acadm.L Medium-chain specific acyl-CoA dehydrogenase, mitochondrial in Xenopus laevis [Q66J53]

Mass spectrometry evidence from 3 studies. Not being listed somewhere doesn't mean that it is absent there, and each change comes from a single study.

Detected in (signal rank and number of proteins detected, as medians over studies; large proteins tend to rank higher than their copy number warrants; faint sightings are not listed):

* oocytes; rank 130 of 5100 (1 study)
* D11 blastomere; rank 150 of 430 (1 study)
* animal cap blastomeres; rank 190 of 740 (1 study)

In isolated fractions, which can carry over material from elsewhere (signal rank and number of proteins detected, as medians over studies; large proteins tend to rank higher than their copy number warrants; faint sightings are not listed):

* D11 blastomere, aspirated subcellular portion; rank 190 of 1200 (1 study)